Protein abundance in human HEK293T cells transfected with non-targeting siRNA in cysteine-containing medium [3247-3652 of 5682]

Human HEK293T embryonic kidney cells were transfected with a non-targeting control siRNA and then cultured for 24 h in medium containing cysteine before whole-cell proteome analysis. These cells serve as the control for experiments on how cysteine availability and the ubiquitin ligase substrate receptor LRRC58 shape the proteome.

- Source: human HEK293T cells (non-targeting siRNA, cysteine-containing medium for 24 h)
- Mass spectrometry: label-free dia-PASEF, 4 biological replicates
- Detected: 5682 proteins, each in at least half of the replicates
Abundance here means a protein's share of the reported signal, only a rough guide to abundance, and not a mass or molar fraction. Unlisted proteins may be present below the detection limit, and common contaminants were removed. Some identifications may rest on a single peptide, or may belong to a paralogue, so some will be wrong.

rank,gene_name,description,abundance (ppm),found_in
3247,CCDC102A,Coiled-coil domain-containing protein 102A,21,4/4
3248,HOXA5,Homeobox protein Hox-A5,21,4/4
3249,NCK1,SH2/SH3 adapter protein NCK1,21,4/4
3250,RBMX2,"RNA-binding motif protein, X-linked 2",21,4/4
3251,NSD1,"Histone-lysine N-methyltransferase, H3 lysine-36 specific",21,4/4
3252,ZMYM2,Zinc finger MYM-type protein 2,21,4/4
3253,TIGAR,"Fructose-2,6-bisphosphatase TIGAR",21,4/4
3254,CLASP2,CLIP-associating protein 2,21,4/4
3255,MMS19,MMS19 nucleotide excision repair protein homolog,21,4/4
3256,ASH2L,Set1/Ash2 histone methyltransferase complex subunit ASH2,21,4/4
3257,SERF1A,Small EDRK-rich factor 1,21,3/4
3258,SFT2D2,Vesicle transport protein SFT2B,21,4/4
3259,POM121,Nuclear envelope pore membrane protein POM 121,21,4/4
3260,NDUFB1,NADH dehydrogenase [ubiquinone] 1 beta subcomplex subunit 1,21,4/4
3261,RABGEF1,Rab5 GDP/GTP exchange factor,21,4/4
3262,OBI1,ORC ubiquitin ligase 1,21,4/4
3263,GEMIN7,Gem-associated protein 7,21,4/4
3264,APIP,Methylthioribulose-1-phosphate dehydratase,21,4/4
3265,PBK,Lymphokine-activated killer T-cell-originated protein kinase,21,4/4
3266,RPS6KA3,Ribosomal protein S6 kinase alpha-3,21,4/4
3267,CCDC28A,Coiled-coil domain-containing protein 28A,21,4/4
3268,STRN,Striatin,21,4/4
3269,C1D,Nuclear nucleic acid-binding protein C1D,21,3/4
3270,UBE2S,Ubiquitin-conjugating enzyme E2 S,21,4/4
3271,SIAE,Sialate O-acetylesterase,21,4/4
3272,UAP1,UDP-N-acetylhexosamine pyrophosphorylase,21,4/4
3273,PIK3C2A,Phosphatidylinositol 4-phosphate 3-kinase C2 domain-containing subunit alpha,20,4/4
3274,PDS5B,Sister chromatid cohesion protein PDS5 homolog B,20,4/4
3275,NUDT2,Bis(5'-nucleosyl)-tetraphosphatase [asymmetrical],20,4/4
3276,PDXK,Pyridoxal kinase,20,4/4
3277,TNRC6C,Trinucleotide repeat-containing gene 6C protein,20,4/4
3278,EEF2K,Eukaryotic elongation factor 2 kinase,20,4/4
3279,UBE2F,NEDD8-conjugating enzyme UBE2F,20,4/4
3280,PPP2R5D,Serine/threonine-protein phosphatase 2A 56 kDa regulatory subunit delta isoform,20,4/4
3281,ALDH1A2,Retinal dehydrogenase 2,20,4/4
3282,ECPAS,Proteasome adapter and scaffold protein ECM29,20,4/4
3283,SRFBP1,Serum response factor-binding protein 1,20,4/4
3284,PAM16,Mitochondrial import inner membrane translocase subunit TIM16,20,4/4
3285,RAPH1,Ras-associated and pleckstrin homology domains-containing protein 1,20,4/4
3286,KLC3,Kinesin light chain 3,20,4/4
3287,TFPT,TCF3 fusion partner,20,4/4
3288,RIMOC1,RAB7A-interacting MON1-CCZ1 complex subunit 1,20,4/4
3289,KAT6A,Histone acetyltransferase KAT6A,20,4/4
3290,CRLF3,Cytokine receptor-like factor 3,20,4/4
3291,EXOSC5,Exosome complex component RRP46,20,4/4
3292,SAAL1,Protein SAAL1,20,4/4
3293,INTS12,Integrator complex subunit 12,20,4/4
3294,VMA21,Vacuolar ATPase assembly integral membrane protein VMA21,20,4/4
3295,WFS1,Wolframin,20,4/4
3296,RBL1,Retinoblastoma-like protein 1,20,2/4
3297,CDKN1B,Cyclin-dependent kinase inhibitor 1B,20,4/4
3298,IREB2,Iron-responsive element-binding protein 2,20,4/4
3299,AP2A1,AP-2 complex subunit alpha-1,20,4/4
3300,NCOA2,Nuclear receptor coactivator 2,20,4/4
3301,DAD1,Dolichyl-diphosphooligosaccharide--protein glycosyltransferase subunit DAD1,20,4/4
3302,GNB2,Guanine nucleotide-binding protein G(I)/G(S)/G(T) subunit beta-2,20,4/4
3303,INO80B,INO80 complex subunit B,20,4/4
3304,PACSIN3,Protein kinase C and casein kinase substrate in neurons protein 3,20,4/4
3305,PPP3CA,Protein phosphatase 3 catalytic subunit alpha,20,4/4
3306,NCOA5,Nuclear receptor coactivator 5,20,4/4
3307,NOL10,Nucleolar protein 10,20,4/4
3308,PGAM5,"Serine/threonine-protein phosphatase PGAM5, mitochondrial",20,4/4
3309,ZNHIT2,Zinc finger HIT domain-containing protein 2,20,4/4
3310,ACD,Adrenocortical dysplasia protein homolog,20,4/4
3311,BRD2,Bromodomain-containing protein 2,20,4/4
3312,CSK,Tyrosine-protein kinase CSK,20,4/4
3313,ERAP1,Endoplasmic reticulum aminopeptidase 1,20,4/4
3314,DICER1,Endoribonuclease Dicer,20,4/4
3315,LCOR,Ligand-dependent corepressor,20,4/4
3316,ATP2A2,Sarcoplasmic/endoplasmic reticulum calcium ATPase 2,20,4/4
3317,PBXIP1,Pre-B-cell leukemia transcription factor-interacting protein 1,20,4/4
3318,CTU2,Cytoplasmic tRNA 2-thiolation protein 2,20,4/4
3319,CMAS,N-acylneuraminate cytidylyltransferase,20,3/4
3320,CEP135,Centrosomal protein of 135 kDa,20,4/4
3321,OTUD7B,OTU domain-containing protein 7B,20,4/4
3322,SOAT1,Sterol O-acyltransferase 1,20,4/4
3323,RBPMS,RNA-binding protein with multiple splicing,20,4/4
3324,BRD3,Bromodomain-containing protein 3,20,4/4
3325,LRRC40,Leucine-rich repeat-containing protein 40,20,4/4
3326,GYS1,"Glycogen [starch] synthase, muscle",20,4/4
3327,RABEPK,Rab9 effector protein with kelch motifs,20,4/4
3328,YIPF4,Protein YIPF4,20,4/4
3329,APC,Adenomatous polyposis coli protein,20,4/4
3330,KTI12,Protein KTI12 homolog,20,4/4
3331,ZW10,Centromere/kinetochore protein zw10 homolog,20,4/4
3332,UBLCP1,Ubiquitin-like domain-containing CTD phosphatase 1,19,4/4
3333,TAF4,Transcription initiation factor TFIID subunit 4,19,4/4
3334,TFDP1,Transcription factor Dp-1,19,4/4
3335,SEPTIN6,Septin-6,19,4/4
3336,HEATR1,HEAT repeat-containing protein 1,19,4/4
3337,FYTTD1,UAP56-interacting factor,19,4/4
3338,KHDRBS3,"KH domain-containing, RNA-binding, signal transduction-associated protein 3",19,4/4
3339,EP400P1,Putative EP400-like protein,19,4/4
3340,ACO2,"Aconitate hydratase, mitochondrial",19,4/4
3341,DCAF5,DDB1- and CUL4-associated factor 5,19,4/4
3342,QDPR,Dihydropteridine reductase,19,4/4
3343,NUDCD3,NudC domain-containing protein 3,19,4/4
3344,DCK,Deoxycytidine kinase,19,4/4
3345,ZBTB44,Zinc finger and BTB domain-containing protein 44,19,3/4
3346,RAB9A,Ras-related protein Rab-9A,19,4/4
3347,DNAJC1,DnaJ homolog subfamily C member 1,19,4/4
3348,BRD7,Bromodomain-containing protein 7,19,4/4
3349,USP15,Ubiquitin carboxyl-terminal hydrolase 15,19,4/4
3350,PKNOX1,Homeobox protein PKNOX1,19,4/4
3351,RAB13,Ras-related protein Rab-13,19,3/4
3352,TMED2,Transmembrane emp24 domain-containing protein 2,19,4/4
3353,PHACTR2,Phosphatase and actin regulator 2,19,4/4
3354,SEC62,Translocation protein SEC62,19,4/4
3355,CECR2,Chromatin remodeling regulator CECR2,19,4/4
3356,ROCK2,Rho-associated protein kinase 2,19,4/4
3357,PMVK,Phosphomevalonate kinase,19,4/4
3358,LMBRD2,G-protein coupled receptor-associated protein LMBRD2,19,4/4
3359,MED8,Mediator of RNA polymerase II transcription subunit 8,19,4/4
3360,ELF2,ETS-related transcription factor Elf-2,19,4/4
3361,SCLY,Selenocysteine lyase,19,4/4
3362,PEX5,Peroxisomal targeting signal 1 receptor,19,4/4
3363,SPCS2,Signal peptidase complex subunit 2,19,4/4
3364,AURKB,Aurora kinase B,19,4/4
3365,MAP1A,Microtubule-associated protein 1A,19,4/4
3366,MPZL1,Myelin protein zero-like protein 1,19,4/4
3367,MEIS1,Homeobox protein Meis1,19,4/4
3368,THYN1,Thymocyte nuclear protein 1,19,4/4
3369,SP4,Transcription factor Sp4,19,4/4
3370,KIF23,Kinesin-like protein KIF23,19,4/4
3371,POFUT1,GDP-fucose protein O-fucosyltransferase 1,19,4/4
3372,NLE1,Notchless protein homolog 1,19,4/4
3373,GKAP1,G kinase-anchoring protein 1,19,4/4
3374,ARL1,ADP-ribosylation factor-like protein 1,19,4/4
3375,CCP110,Centriolar coiled-coil protein of 110 kDa,19,4/4
3376,MTNAP1,Mitochondrial nucleoid-associated protein 1,19,4/4
3377,NGRN,Neugrin,19,4/4
3378,AUP1,Lipid droplet-regulating VLDL assembly factor AUP1,19,4/4
3379,PSRC1,Proline/serine-rich coiled-coil protein 1,19,4/4
3380,YAF2,YY1-associated factor 2,19,4/4
3381,CENPB,Major centromere autoantigen B,19,3/4
3382,LAMTOR4,Ragulator complex protein LAMTOR4,19,4/4
3383,HAUS5,HAUS augmin-like complex subunit 5,19,3/4
3384,QNG1,Queuosine 5'-phosphate N-glycosylase/hydrolase,19,4/4
3385,TLE1,Transducin-like enhancer protein 1,19,4/4
3386,IPO8,Importin-8,19,4/4
3387,RAD18,E3 ubiquitin-protein ligase RAD18,19,4/4
3388,PDXP,Chronophin,19,4/4
3389,COX16,"Cytochrome c oxidase assembly protein COX16 homolog, mitochondrial",19,4/4
3390,SETD3,Actin-histidine N-methyltransferase,19,4/4
3391,NCKAP1,Nck-associated protein 1,19,4/4
3392,AKAP17A,A-kinase anchor protein 17A,19,4/4
3393,ZFAND2B,AN1-type zinc finger protein 2B,19,4/4
3394,LRIF1,Ligand-dependent nuclear receptor-interacting factor 1,19,4/4
3395,CMBL,Carboxymethylenebutenolidase homolog,19,4/4
3396,ATP2B1,Plasma membrane calcium-transporting ATPase 1,19,4/4
3397,PEAK1,Inactive tyrosine-protein kinase PEAK1,19,4/4
3398,IRF2,Interferon regulatory factor 2,19,4/4
3399,VCPIP1,Deubiquitinating protein VCPIP1,19,4/4
3400,ALDH2,"Aldehyde dehydrogenase, mitochondrial",19,4/4
3401,WDR75,WD repeat-containing protein 75,19,4/4
3402,HIBADH,"3-hydroxyisobutyrate dehydrogenase, mitochondrial",19,4/4
3403,SPICE1,Spindle and centriole-associated protein 1,19,4/4
3404,PNKP,Bifunctional polynucleotide phosphatase/kinase,19,4/4
3405,MAML1,Mastermind-like protein 1,19,4/4
3406,GAMT,Guanidinoacetate N-methyltransferase,19,4/4
3407,POP1,Ribonucleases P/MRP protein subunit POP1,19,4/4
3408,EPN2,Epsin-2,19,4/4
3409,UTRN,Utrophin,19,4/4
3410,TM9SF2,Transmembrane 9 superfamily member 2,19,4/4
3411,TDP1,Tyrosyl-DNA phosphodiesterase 1,19,3/4
3412,P4HA2,Prolyl 4-hydroxylase subunit alpha-2,19,4/4
3413,SLC7A1,High affinity cationic amino acid transporter 1,19,4/4
3414,PPIP5K2,Inositol hexakisphosphate and diphosphoinositol-pentakisphosphate kinase 2,19,4/4
3415,MRPS18B,Small ribosomal subunit protein mS40,19,4/4
3416,GTF3C5,General transcription factor 3C polypeptide 5,19,4/4
3417,MRPL55,Large ribosomal subunit protein mL55,19,4/4
3418,SSR3,Translocon-associated protein subunit gamma,19,3/4
3419,HMGN4,High mobility group nucleosome-binding domain-containing protein 4,19,3/4
3420,EMSY,BRCA2-interacting transcriptional repressor EMSY,19,4/4
3421,ZNF8,Zinc finger protein 8,18,4/4
3422,ATAD5,ATPase family AAA domain-containing protein 5,18,4/4
3423,EXOSC6,Exosome complex component MTR3,18,4/4
3424,ACO1,Cytoplasmic aconitate hydratase,18,4/4
3425,GIT2,ARF GTPase-activating protein GIT2,18,4/4
3426,CAMSAP3,Calmodulin-regulated spectrin-associated protein 3,18,4/4
3427,ITPRID2,Protein ITPRID2,18,4/4
3428,INF2,Inverted formin-2,18,4/4
3429,SUDS3,Sin3 histone deacetylase corepressor complex component SDS3,18,4/4
3430,ABRA,Actin-binding Rho-activating protein,18,3/4
3431,CYFIP1,Cytoplasmic FMR1-interacting protein 1,18,4/4
3432,RPL26L1,Ribosomal protein uL24-like,18,4/4
3433,Mgu,Uroporphyrinogen-III synthase,18,4/4
3434,DHRS11,Dehydrogenase/reductase SDR family member 11,18,3/4
3435,CDK5,Cyclin-dependent kinase 5,18,4/4
3436,SMAD2,Mothers against decapentaplegic homolog 2,18,4/4
3437,UNG,Uracil-DNA glycosylase,18,4/4
3438,CDC123,Translation initiation factor eIF2 assembly protein,18,4/4
3439,FKBP1B,Peptidyl-prolyl cis-trans isomerase FKBP1B,18,4/4
3440,USP24,Ubiquitin carboxyl-terminal hydrolase 24,18,4/4
3441,SCNM1,Sodium channel modifier 1,18,4/4
3442,GMPR2,GMP reductase 2,18,4/4
3443,NUP155,Nuclear pore complex protein Nup155,18,4/4
3444,TIA1,Cytotoxic granule associated RNA binding protein TIA1,18,4/4
3445,TRIM24,Transcription intermediary factor 1-alpha,18,4/4
3446,PROSER1,Proline and serine-rich protein 1,18,4/4
3447,HACD3,Very-long-chain (3R)-3-hydroxyacyl-CoA dehydratase 3,18,4/4
3448,CNTRL,Centriolin,18,4/4
3449,PYCR3,Pyrroline-5-carboxylate reductase 3,18,4/4
3450,PPFIBP1,Liprin-beta-1,18,4/4
3451,DPF3,Zinc finger protein DPF3,18,4/4
3452,BIRC6,Dual E2 ubiquitin-conjugating enzyme/E3 ubiquitin-protein ligase BIRC6,18,4/4
3453,CHMP7,Charged multivesicular body protein 7,18,4/4
3454,RFXAP,Regulatory factor X-associated protein,18,4/4
3455,PLOD3,Multifunctional procollagen lysine hydroxylase and glycosyltransferase LH3,18,4/4
3456,CTDP1,RNA polymerase II subunit A C-terminal domain phosphatase,18,4/4
3457,FNTA,Protein farnesyltransferase/geranylgeranyltransferase type-1 subunit alpha,18,4/4
3458,WDR83,WD repeat domain-containing protein 83,18,4/4
3459,CHMP2A,Charged multivesicular body protein 2a,18,4/4
3460,ZNG1B/ZNG1A,Zinc-regulated GTPase metalloprotein activator 1B,18,4/4
3461,LIN37,Protein lin-37 homolog,18,4/4
3462,C16orf87,UPF0547 protein C16orf87,18,4/4
3463,GIT1,ARF GTPase-activating protein GIT1,18,4/4
3464,MAP9,Microtubule-associated protein 9,18,4/4
3465,HIRA,Protein HIRA,18,3/4
3466,BMP2K,BMP-2-inducible protein kinase,18,4/4
3467,ING2,Inhibitor of growth protein 2,18,4/4
3468,MTF2,Metal-response element-binding transcription factor 2,18,4/4
3469,PPP4R1,Serine/threonine-protein phosphatase 4 regulatory subunit 1,18,4/4
3470,CSNK1D,Casein kinase I isoform delta,18,4/4
3471,ATP6V1C1,V-type proton ATPase subunit C 1,18,4/4
3472,NUDT4,Diphosphoinositol polyphosphate phosphohydrolase 2,18,4/4
3473,NSDHL,"Sterol-4-alpha-carboxylate 3-dehydrogenase, decarboxylating",18,4/4
3474,NCOR2,Nuclear receptor corepressor 2,18,4/4
3475,ZFP41,Zinc finger protein 41 homolog,18,2/4
3476,MSH3,DNA mismatch repair protein Msh3,18,4/4
3477,KLF16,Krueppel-like factor 16,18,4/4
3478,MAGOHB,Protein mago nashi homolog 2,18,4/4
3479,MIER3,Mesoderm induction early response protein 3,18,4/4
3480,POLA1,DNA polymerase alpha catalytic subunit,18,4/4
3481,ZMPSTE24,CAAX prenyl protease 1 homolog,18,4/4
3482,DYNLT1,Dynein light chain Tctex-type 1,18,4/4
3483,MAPK9,Mitogen-activated protein kinase 9,18,4/4
3484,JPH1,Junctophilin-1,18,4/4
3485,PRKACA,cAMP-dependent protein kinase catalytic subunit alpha,18,4/4
3486,NCKAP5L,Nck-associated protein 5-like,18,4/4
3487,DPH5,Diphthine methyl ester synthase,18,4/4
3488,UQCC6,Ubiquinol-cytochrome c reductase complex assembly factor 6,18,4/4
3489,TTC33,Tetratricopeptide repeat protein 33,18,4/4
3490,GPBP1L1,Vasculin-like protein 1,18,4/4
3491,STK3,Serine/threonine-protein kinase 3,18,4/4
3492,HM13,Signal peptide peptidase,18,4/4
3493,ZDBF2,DBF4-type zinc finger-containing protein 2,18,4/4
3494,PDCD2L,Programmed cell death protein 2-like,18,4/4
3495,KIRREL1,Kin of IRRE-like protein 1,18,4/4
3496,ADISSP,Adipose-secreted signaling protein,18,4/4
3497,CCDC85B,Coiled-coil domain-containing protein 85B,18,4/4
3498,C15orf39,Uncharacterized protein C15orf39,18,4/4
3499,MCM10,Protein MCM10 homolog,18,4/4
3500,COL4A2,Collagen alpha-2(IV) chain,18,4/4
3501,GPN1,GPN-loop GTPase 1,18,4/4
3502,MLLT10,Protein AF-10,18,4/4
3503,VIRMA,Protein virilizer homolog,18,4/4
3504,SALL2,Sal-like protein 2,18,4/4
3505,COPS7A,COP9 signalosome complex subunit 7a,18,4/4
3506,ATP5MG,"ATP synthase F(0) complex subunit g, mitochondrial",18,4/4
3507,PSMC3IP,Homologous-pairing protein 2 homolog,18,4/4
3508,MTX2,Metaxin-2,18,4/4
3509,PVR,Poliovirus receptor,18,4/4
3510,CCSER2,Serine-rich coiled-coil domain-containing protein 2,18,4/4
3511,APMAP,Adipocyte plasma membrane-associated protein,18,4/4
3512,WNK3,Serine/threonine-protein kinase WNK3,18,4/4
3513,SP2,Transcription factor Sp2,17,4/4
3514,R3HCC1,R3H and coiled-coil domain-containing protein 1,17,4/4
3515,NECAP2,Adaptin ear-binding coat-associated protein 2,17,4/4
3516,SAP130,Histone deacetylase complex subunit SAP130,17,4/4
3517,CHLSN,Protein cholesin,17,4/4
3518,SAR1B,Small COPII coat GTPase SAR1B,17,4/4
3519,FYCO1,FYVE and coiled-coil domain-containing protein 1,17,4/4
3520,INSR,Insulin receptor,17,4/4
3521,DNAJC3,DnaJ homolog subfamily C member 3,17,4/4
3522,GLB1,Beta-galactosidase,17,4/4
3523,IFT20,Intraflagellar transport protein 20 homolog,17,4/4
3524,GMFG,Glia maturation factor gamma,17,4/4
3525,SWI5,DNA repair protein SWI5 homolog,17,4/4
3526,LRCH3,DISP complex protein LRCH3,17,4/4
3527,UBE2Q1,Ubiquitin-conjugating enzyme E2 Q1,17,4/4
3528,BORA,Protein aurora borealis,17,4/4
3529,ELF1,ETS-related transcription factor Elf-1,17,4/4
3530,TWF1,Twinfilin-1,17,4/4
3531,WDR48,WD repeat-containing protein 48,17,4/4
3532,ARHGEF7,Rho guanine nucleotide exchange factor 7,17,4/4
3533,C11orf68,UPF0696 protein C11orf68,17,4/4
3534,SNIP1,Smad nuclear-interacting protein 1,17,4/4
3535,NVL,Nuclear valosin-containing protein-like,17,4/4
3536,CPPED1,Serine/threonine-protein phosphatase CPPED1,17,4/4
3537,GFUS,GDP-L-fucose synthase,17,4/4
3538,PHC1,Polyhomeotic-like protein 1,17,4/4
3539,NIT2,Omega-amidase NIT2,17,4/4
3540,ZBTB8OS,Protein archease,17,4/4
3541,NFYC,Nuclear transcription factor Y subunit gamma,17,4/4
3542,TMUB1,Transmembrane and ubiquitin-like domain-containing protein 1,17,4/4
3543,PMPCB,Mitochondrial-processing peptidase subunit beta,17,4/4
3544,PSMG1,Proteasome assembly chaperone 1,17,4/4
3545,CHMP6,Charged multivesicular body protein 6,17,4/4
3546,GSTZ1,Maleylacetoacetate isomerase,17,4/4
3547,ABCF3,ATP-binding cassette sub-family F member 3,17,4/4
3548,OGT,UDP-N-acetylglucosamine--peptide N-acetylglucosaminyltransferase 110 kDa subunit,17,4/4
3549,TMOD2,Tropomodulin-2,17,4/4
3550,GPR107,Protein GPR107,17,4/4
3551,TRAPPC12,Trafficking protein particle complex subunit 12,17,4/4
3552,HOXC8,Homeobox protein Hox-C8,17,4/4
3553,VKORC1,Vitamin K epoxide reductase complex subunit 1,17,4/4
3554,CDK13,Cyclin-dependent kinase 13,17,4/4
3555,USP1,Ubiquitin carboxyl-terminal hydrolase 1,17,4/4
3556,FANCD2,Fanconi anemia group D2 protein,17,4/4
3557,DNAJC21,DnaJ homolog subfamily C member 21,17,4/4
3558,CCDC47,PAT complex subunit CCDC47,17,4/4
3559,TTC28,Tetratricopeptide repeat protein 28,17,4/4
3560,SCYL2,SCY1-like protein 2,17,4/4
3561,MNT,Max-binding protein MNT,17,4/4
3562,NDUFAF4,NADH dehydrogenase [ubiquinone] 1 alpha subcomplex assembly factor 4,17,4/4
3563,ZMYM3,Zinc finger MYM-type protein 3,17,4/4
3564,ABCF2,ATP-binding cassette sub-family F member 2,17,4/4
3565,IARS2,"Isoleucine--tRNA ligase, mitochondrial",17,4/4
3566,PHC3,Polyhomeotic-like protein 3,17,4/4
3567,MPHOSPH9,M-phase phosphoprotein 9,17,4/4
3568,TBL3,Transducin beta-like protein 3,17,4/4
3569,TANC1,Protein TANC1,17,4/4
3570,EXOC8,Exocyst complex component 8,17,4/4
3571,CHD9,Chromodomain-helicase-DNA-binding protein 9,17,4/4
3572,SOX4,Transcription factor SOX-4,17,4/4
3573,ANKRD10,Ankyrin repeat domain-containing protein 10,17,4/4
3574,SEPHS2,"Selenide, water dikinase 2",17,3/4
3575,FBXO22,F-box only protein 22,17,4/4
3576,NIPSNAP2,Protein NipSnap homolog 2,17,4/4
3577,DNAJC5,DnaJ homolog subfamily C member 5,17,4/4
3578,CSTF1,Cleavage stimulation factor subunit 1,17,4/4
3579,NDUFB2,"NADH dehydrogenase [ubiquinone] 1 beta subcomplex subunit 2, mitochondrial",17,3/4
3580,ADCY3,Adenylate cyclase type 3,17,4/4
3581,LRCH2,Leucine-rich repeat and calponin homology domain-containing protein 2,17,4/4
3582,SUPV3L1,"ATP-dependent RNA helicase SUPV3L1, mitochondrial",17,4/4
3583,STX10,Syntaxin-10,17,4/4
3584,PRNP,Major prion protein,17,4/4
3585,CASP2,Caspase-2,17,4/4
3586,SMG6,Telomerase-binding protein EST1A,17,4/4
3587,CLPTM1,Putative lipid scramblase CLPTM1,17,4/4
3588,RCOR1,REST corepressor 1,17,4/4
3589,OTULIN,Ubiquitin thioesterase otulin,16,4/4
3590,EFHD1,EF-hand domain-containing protein D1,16,4/4
3591,HIF1AN,Hypoxia-inducible factor 1-alpha inhibitor,16,4/4
3592,TRAF3IP1,TRAF3-interacting protein 1,16,4/4
3593,UBE3A,Ubiquitin-protein ligase E3A,16,4/4
3594,GLYR1,Cytokine-like nuclear factor N-PAC,16,4/4
3595,S100PBP,S100P-binding protein,16,4/4
3596,IGF2BP2,Insulin-like growth factor 2 mRNA-binding protein 2,16,4/4
3597,PRKAG1,5'-AMP-activated protein kinase subunit gamma-1,16,4/4
3598,MTA1,Metastasis-associated protein MTA1,16,4/4
3599,NUBP2,Cytosolic Fe-S cluster assembly factor NUBP2,16,4/4
3600,GSE1,Genetic suppressor element 1,16,4/4
3601,CPT2,"Carnitine O-palmitoyltransferase 2, mitochondrial",16,4/4
3602,TLE5,TLE family member 5,16,4/4
3603,USP34,Ubiquitin carboxyl-terminal hydrolase 34,16,4/4
3604,SECISBP2,Selenocysteine insertion sequence-binding protein 2,16,4/4
3605,TRIM44,Tripartite motif-containing protein 44,16,4/4
3606,ATAD1,Outer mitochondrial transmembrane helix translocase,16,4/4
3607,BANP,Protein BANP,16,4/4
3608,ZNF185,Zinc finger protein 185,16,4/4
3609,EDEM3,ER degradation-enhancing alpha-mannosidase-like protein 3,16,3/4
3610,MED20,Mediator of RNA polymerase II transcription subunit 20,16,4/4
3611,SYNJ2BP,Synaptojanin-2-binding protein,16,4/4
3612,MSL1,Male-specific lethal 1 homolog,16,4/4
3613,ARL2,ADP-ribosylation factor-like protein 2,16,4/4
3614,ZNF268,Zinc finger protein 268,16,3/4
3615,SCFD1,Sec1 family domain-containing protein 1,16,4/4
3616,MIDEAS,Mitotic deacetylase-associated SANT domain protein,16,4/4
3617,WDR5,WD repeat-containing protein 5,16,4/4
3618,CC2D1B,Coiled-coil and C2 domain-containing protein 1B,16,4/4
3619,UBE2B,Ubiquitin-conjugating enzyme E2 B,16,4/4
3620,PODXL2,Podocalyxin-like protein 2,16,3/4
3621,CARS1,"Cysteine--tRNA ligase, cytoplasmic",16,4/4
3622,CCDC8,Coiled-coil domain-containing protein 8,16,4/4
3623,TSFM,"Elongation factor Ts, mitochondrial",16,4/4
3624,CAPN1,Calpain-1 catalytic subunit,16,4/4
3625,IRF2BPL,Probable E3 ubiquitin-protein ligase IRF2BPL,16,4/4
3626,FAM3C,Protein FAM3C,16,4/4
3627,NGDN,Neuroguidin,16,4/4
3628,FIS1,Mitochondrial fission 1 protein,16,4/4
3629,NIN,Ninein,16,4/4
3630,PDE12,"2',5'-phosphodiesterase 12",16,4/4
3631,MRPL43,Large ribosomal subunit protein mL43,16,4/4
3632,NIPSNAP1,Protein NipSnap homolog 1,16,4/4
3633,FOXO1,Forkhead box protein O1,16,4/4
3634,CDC34,Ubiquitin-conjugating enzyme E2 R1,16,4/4
3635,KIF1C,Kinesin-like protein KIF1C,16,4/4
3636,ARHGEF12,Rho guanine nucleotide exchange factor 12,16,4/4
3637,AS3MT,Arsenite methyltransferase,16,4/4
3638,ZFP64,Zinc finger protein 64,16,4/4
3639,TRIOBP,TRIO and F-actin-binding protein,16,4/4
3640,FNBP1L,Formin-binding protein 1-like,16,4/4
3641,ECI2,Enoyl-CoA delta isomerase 2,16,4/4
3642,MPP2,MAGUK p55 subfamily member 2,16,4/4
3643,GNL3L,Guanine nucleotide-binding protein-like 3-like protein,16,4/4
3644,FOXO3B,Forkhead box protein O3B,16,4/4
3645,PRPF39,Pre-mRNA-processing factor 39,16,4/4
3646,DEAF1,Deformed epidermal autoregulatory factor 1 homolog,16,4/4
3647,CUEDC1,CUE domain-containing protein 1,16,4/4
3648,C5orf22,UPF0489 protein C5orf22,16,4/4
3649,LLGL1,Lethal(2) giant larvae protein homolog 1,16,4/4
3650,TBCD,Tubulin-specific chaperone D,16,4/4
3651,CEP131,Centrosomal protein of 131 kDa,16,4/4
3652,PPAN,Suppressor of SWI4 1 homolog,16,4/4